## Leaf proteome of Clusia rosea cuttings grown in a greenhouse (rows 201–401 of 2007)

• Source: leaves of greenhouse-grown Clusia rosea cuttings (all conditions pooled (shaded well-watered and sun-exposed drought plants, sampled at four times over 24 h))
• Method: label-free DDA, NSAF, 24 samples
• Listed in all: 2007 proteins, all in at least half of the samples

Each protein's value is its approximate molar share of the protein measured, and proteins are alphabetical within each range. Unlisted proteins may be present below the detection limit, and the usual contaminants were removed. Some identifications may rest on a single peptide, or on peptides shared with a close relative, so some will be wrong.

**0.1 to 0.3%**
• Cro0.g100057.t1 Sedoheptulose-1,7-bisphosphatase, chloroplastic
• Cro0.g101264.t1 Chlorophyll a-b binding protein 40, chloroplastic
• Cro0.g101802.t1 Mitochondrial-processing peptidase subunit alpha
• Cro0.g10205.t1 Glycine cleavage system H protein, mitochondrial
• Cro0.g105503.t1 Probable ATP synthase 24 kDa subunit, mitochondrial
• Cro0.g107597.t1 Malate dehydrogenase, glyoxysomal
• Cro0.g108395.t1 40S ribosomal protein S7
• Cro0.g108814.t1 Histone H2A
• Cro0.g111140.t1 2-Cys peroxiredoxin BAS1-like, chloroplastic
• Cro0.g111828.t1 L-ascorbate peroxidase, cytosolic
• Cro0.g111917.t1 Thioredoxin-like protein CDSP32, chloroplastic
• Cro0.g113092.t1 Heat shock protein 83
• Cro0.g113469.t1 Chaperone protein ClpB1
• Cro0.g113996.t1 Gamma carbonic anhydrase 1, mitochondrial
• Cro0.g114723.t1 17.9 kDa class II heat shock protein
• Cro0.g115241.t1 ATP synthase subunit gamma, mitochondrial
• Cro0.g115855.t1 60S ribosomal protein L14-1
• Cro0.g125185.t1 Proteasome subunit alpha type-2-A
• Cro0.g125505.t1 Phosphoribulokinase, chloroplastic
• Cro0.g127557.t1 2,3-bisphosphoglycerate-independent phosphoglycerate mutase
• Cro0.g14790.t1 Uncharacterized protein At1g32220, chloroplastic
• Cro0.g21397.t1 Peroxiredoxin-2
• Cro0.g32239.t1 Mitochondrial-processing peptidase subunit alpha
• Cro0.g32704.t1 40S ribosomal protein S15
• Cro0.g33522.t1 Succinate--CoA ligase
• Cro0.g35981.t1 Calcium sensing receptor, chloroplastic
• Cro0.g36895.t1 Lactoylglutathione lyase GLX1
• Cro0.g38525.t1 Heat shock cognate protein 80
• Cro0.g41239.t1 Serine--glyoxylate aminotransferase
• Cro0.g44551.t1 Actin-7
• Cro0.g47921.t1 Eukaryotic initiation factor 4A-8
• Cro0.g48202.t1 2-Cys peroxiredoxin BAS1-like, chloroplastic
• Cro0.g51416.t1 RuBisCO large subunit-binding protein subunit alpha, chloroplastic
• Cro0.g53144.t1 Peroxiredoxin-2
• Cro0.g61789.t1 Heat shock cognate protein 80
• Cro0.g62852.t1 Photosystem I reaction center subunit IV A, chloroplastic
• Cro0.g69241.t1 2-Cys peroxiredoxin BAS1-like, chloroplastic
• Cro0.g69621.t1 Soluble inorganic pyrophosphatase
• Cro0.g69711.t1 ATP synthase subunit alpha, mitochondrial
• Cro0.g7341.t1 Elongation factor 1-alpha
• Cro0.g74205.t1 18.2 kDa class I heat shock protein
• Cro0.g74265.t1 Glutamine synthetase cytosolic isozyme 1
• Cro0.g75083.t1 ADP-ribosylation factor 1
• Cro0.g75300.t1 17.9 kDa class II heat shock protein
• Cro0.g75302.t1 17.9 kDa class II heat shock protein
• Cro0.g76993.t1 Quinone-oxidoreductase homolog, chloroplastic
• Cro0.g79844.t1 Phosphoglucomutase, cytoplasmic
• Cro0.g83098.t1 17.9 kDa class II heat shock protein
• Cro0.g85751.t1 14-3-3 protein 7
• Cro0.g86211.t1 ATP-dependent zinc metalloprotease FTSH 2, chloroplastic
• Cro0.g86562.t1 Proteasome subunit alpha type-6
• Cro0.g86684.t1 Fructose-bisphosphate aldolase 1, cytoplasmic
• Cro0.g90690.t1 Patellin-3
• Cro0.g91006.t1 Soluble inorganic pyrophosphatase 4
• Cro0.g96891.t1 Phosphoribulokinase, chloroplastic
• Cro0.g97525.t1 ATP synthase subunit beta, chloroplastic

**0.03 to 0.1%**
• Cro0.g100319.t1 50S ribosomal protein L9, chloroplastic
• Cro0.g10262.t1 Chlorophyll a-b binding protein 8, chloroplastic
• Cro0.g102840.t1 40S ribosomal protein S9-2
• Cro0.g103780.t1 Thioredoxin H-type
• Cro0.g104279.t1 Calcium sensing receptor, chloroplastic
• Cro0.g105539.t1 Pyruvate kinase 1, cytosolic
• Cro0.g106191.t1 Succinate--CoA ligase
• Cro0.g10620.t1 Probable histone H2AXb
• Cro0.g106439.t1 Proteasome subunit beta type-1
• Cro0.g10685.t1 L-ascorbate peroxidase T, chloroplastic
• Cro0.g107605.t1 Heat shock 70 kDa protein, mitochondrial
• Cro0.g107692.t1 Heat shock 70 kDa protein
• Cro0.g107750.t1 Tubulin beta-3 chain
• Cro0.g108076.t1 Protein disulfide-isomerase
• Cro0.g110268.t1 Fructose-bisphosphate aldolase 2, chloroplastic
• Cro0.g11064.t1 Auxin-binding protein ABP19a
• Cro0.g111772.t1 Chaperone protein ClpC, chloroplastic
• Cro0.g113001.t1 60S ribosomal protein L14-1
• Cro0.g113261.t1 40S ribosomal protein S17-4
• Cro0.g116014.t1 Gamma carbonic anhydrase 1, mitochondrial
• Cro0.g116268.t1 Formate dehydrogenase, mitochondrial
• Cro0.g116433.t1 60S ribosomal protein L22-2
• Cro0.g120442.t1 Patellin-3
• Cro0.g121974.t1 ATP synthase subunit O, mitochondrial
• Cro0.g122511.t1 Tubulin beta-7 chain
• Cro0.g12353.t1 Chlorophyll a-b binding protein CP29.2, chloroplastic
• Cro0.g123632.t1 Uncharacterized protein At3g61260
• Cro0.g125543.t1 Uncharacterized protein At1g32220, chloroplastic
• Cro0.g126120.t1 Pyruvate kinase 1, cytosolic
• Cro0.g126724.t1 Nucleoside diphosphate kinase IV, chloroplastic/mitochondrial
• Cro0.g12995.t1 Plastid-lipid-associated protein, chloroplastic
• Cro0.g13692.t1 Leghemoglobin reductase
• Cro0.g14039.t1 Pyruvate dehydrogenase E1 component subunit beta-2, mitochondrial
• Cro0.g15016.t1 Patellin-3
• Cro0.g1557.t1 Stem-specific protein TSJT1
• Cro0.g15774.t1 Chaperone protein ClpC, chloroplastic
• Cro0.g15861.t1 40S ribosomal protein S18
• Cro0.g16021.t1 Putative 4-hydroxy-4-methyl-2-oxoglutarate aldolase 2
• Cro0.g17115.t1 Chaperonin CPN60-2, mitochondrial
• Cro0.g1843.t1 Probable aquaporin PIP1-2
• Cro0.g18471.t1 Probable cinnamyl alcohol dehydrogenase 1
• Cro0.g1909.t1 18.2 kDa class I heat shock protein
• Cro0.g20088.t1 Glyceraldehyde-3-phosphate dehydrogenase B, chloroplastic
• Cro0.g22128.t1 Plastid-lipid-associated protein 6, chloroplastic
• Cro0.g23648.t1 Heat shock cognate protein 80
• Cro0.g24827.t1 Malate dehydrogenase 2, mitochondrial
• Cro0.g2499.t1 PsbP-like protein 1, chloroplastic
• Cro0.g25325.t1 Beta carbonic anhydrase 1, chloroplastic
• Cro0.g26047.t1 Probable pectinesterase/pectinesterase inhibitor 40
• Cro0.g26070.t1 60S ribosomal protein L22-2
• Cro0.g26342.t1 Glucose-1-phosphate adenylyltransferase large subunit 1, chloroplastic
• Cro0.g26659.t1 Histone H3.3
• Cro0.g2747.t1 Stem-specific protein TSJT1
• Cro0.g27500.t1 Stromal 70 kDa heat shock-related protein, chloroplastic
• Cro0.g27555.t1 Quinone-oxidoreductase homolog, chloroplastic
• Cro0.g30040.t1 Heat shock 70 kDa protein, mitochondrial
• Cro0.g30132.t1 Ras-related protein RABB1b
• Cro0.g30201.t1 40S ribosomal protein S13
• Cro0.g30421.t1 Transketolase, chloroplastic
• Cro0.g30750.t1 Heat shock cognate protein 80
• Cro0.g31041.t1 Aminomethyltransferase, mitochondrial
• Cro0.g31056.t1 ATP synthase gamma chain, chloroplastic
• Cro0.g31426.t1 Major allergen Mal d 1
• Cro0.g31481.t1 Heat shock protein 21, chloroplastic
• Cro0.g31842.t1 ATP-dependent zinc metalloprotease FTSH, chloroplastic
• Cro0.g32495.t1 Proteasome subunit alpha type-3
• Cro0.g32745.t1 Cytochrome c1-1, heme protein, mitochondrial
• Cro0.g34449.t1 Formate dehydrogenase, mitochondrial
• Cro0.g34678.t1 Glucose-1-phosphate adenylyltransferase large subunit 1, chloroplastic
• Cro0.g34958.t1 Elongation factor 1-alpha
• Cro0.g35794.t1 Heat shock 70 kDa protein
• Cro0.g3677.t1 Uncharacterized protein At3g61260
• Cro0.g36937.t1 Cinnamyl alcohol dehydrogenase 1
• Cro0.g37747.t1 60S acidic ribosomal protein P0-1
• Cro0.g38673.t1 Elongation factor 1-alpha
• Cro0.g39699.t1 Cysteine synthase, chloroplastic/chromoplastic
• Cro0.g41560.t1 Photosynthetic NDH subunit of lumenal location 5, chloroplastic
• Cro0.g41833.t1 UPF0603 protein At1g54780, chloroplastic
• Cro0.g42561.t1 Chaperonin CPN60-2, mitochondrial
• Cro0.g43707.t1 3-oxo-Delta(4,5)-steroid 5-beta-reductase
• Cro0.g44548.t1 Protein THYLAKOID FORMATION1, chloroplastic
• Cro0.g47291.t1 Oxygen-evolving enhancer protein 1, chloroplastic
• Cro0.g47972.t1 Fructose-1,6-bisphosphatase, chloroplastic
• Cro0.g48387.t1 Chaperonin CPN60-2, mitochondrial
• Cro0.g50047.t1 14-3-3-like protein
• Cro0.g5237.t1 14-3-3 protein 7
• Cro0.g52487.t1 CBS domain-containing protein CBSX3, mitochondrial
• Cro0.g54066.t1 2-alkenal reductase (NADP(+)-dependent)
• Cro0.g54108.t1 Proteasome subunit beta type-4
• Cro0.g55320.t1 Membrane-associated 30 kDa protein, chloroplastic
• Cro0.g5548.t1 Soluble inorganic pyrophosphatase
• Cro0.g55786.t1 Protein MET1, chloroplastic
• Cro0.g58590.t1 60S ribosomal protein L12-1
• Cro0.g59842.t1 Malate dehydrogenase, glyoxysomal
• Cro0.g6065.t1 Ubiquitin-40S ribosomal protein S27a
• Cro0.g61373.t1 31 kDa ribonucleoprotein, chloroplastic
• Cro0.g61901.t1 Pyruvate dehydrogenase E1 component subunit beta-2, mitochondrial
• Cro0.g63206.t1 60S ribosomal protein L21-1
• Cro0.g65012.t1 Plastocyanin A, chloroplastic
• Cro0.g66571.t1 Oxygen-evolving enhancer protein 3-2, chloroplastic
• Cro0.g67021.t1 2-alkenal reductase (NADP(+)-dependent)
• Cro0.g67135.t1 Serine hydroxymethyltransferase, mitochondrial
• Cro0.g69517.t1 Chloroplast stem-loop binding protein of 41 kDa a, chloroplastic
• Cro0.g71654.t1 Phosphoglycerate kinase, cytosolic
• Cro0.g7243.t1 3-oxo-Delta(4,5)-steroid 5-beta-reductase
• Cro0.g74202.t1 18.2 kDa class I heat shock protein
• Cro0.g75349.t1 Mitochondrial outer membrane protein porin of 36 kDa
• Cro0.g75523.t1 Triosephosphate isomerase, chloroplastic
• Cro0.g76495.t1 Uncharacterized oxidoreductase At1g06690, chloroplastic
• Cro0.g76569.t1 31 kDa ribonucleoprotein, chloroplastic
• Cro0.g76992.t1 Quinone-oxidoreductase homolog, chloroplastic
• Cro0.g77270.t1 PGR5-like protein 1A, chloroplastic
• Cro0.g77840.t1 Dihydrolipoyl dehydrogenase 1, mitochondrial
• Cro0.g7825.t1 Aldehyde dehydrogenase family 2 member B4, mitochondrial
• Cro0.g78379.t1 Gamma carbonic anhydrase 1, mitochondrial
• Cro0.g80017.t1 Chlorophyll a-b binding protein 151, chloroplastic
• Cro0.g80902.t1 Elongation factor 1-alpha
• Cro0.g81814.t1 Mitochondrial outer membrane protein porin of 34 kDa
• Cro0.g82192.t1 Elongation factor 1-beta 1
• Cro0.g83096.t1 17.9 kDa class II heat shock protein
• Cro0.g83988.t1 Glycine cleavage system H protein, mitochondrial
• Cro0.g84173.t1 Protein disulfide-isomerase
• Cro0.g84853.t1 Photosystem II stability/assembly factor HCF136, chloroplastic
• Cro0.g86051.t1 Protein MET1, chloroplastic
• Cro0.g89893.t1 Cinnamyl alcohol dehydrogenase 1
• Cro0.g9001.t1 Probable aldo-keto reductase 2
• Cro0.g91494.t1 ABC transporter C family member 3
• Cro0.g91541.t1 Isocitrate dehydrogenase
• Cro0.g91814.t1 Sm-like protein LSM5
• Cro0.g91837.t1 Phenylcoumaran benzylic ether reductase Pyrc5
• Cro0.g92458.t1 Stem-specific protein TSJT1
• Cro0.g92710.t1 Auxin-binding protein ABP19a
• Cro0.g92818.t1 CBS domain-containing protein CBSX3, mitochondrial
• Cro0.g94786.t1 20 kDa chaperonin, chloroplastic
• Cro0.g95331.t1 Elongation factor 1-alpha
• Cro0.g95587.t1 Elongation factor 1-alpha
• Cro0.g95748.t1 Elongation factor 1-beta 1
• Cro0.g96135.t1 Probable ATP synthase 24 kDa subunit, mitochondrial
• Cro0.g97263.t1 Flagellar radial spoke protein 5
• Cro0.g97882.t1 Fructose-1,6-bisphosphatase, chloroplastic
• Cro0.g98069.t1 Probable ATP synthase 24 kDa subunit, mitochondrial
• Cro0.g98261.t1 Aldehyde dehydrogenase family 2 member B4, mitochondrial
• Cro0.g98717.t1 Glutathione S-transferase F6
• Cro0.g99213.t1 Heat shock 70 kDa protein, mitochondrial
• Cro0.g99845.t1 Probable cinnamyl alcohol dehydrogenase 1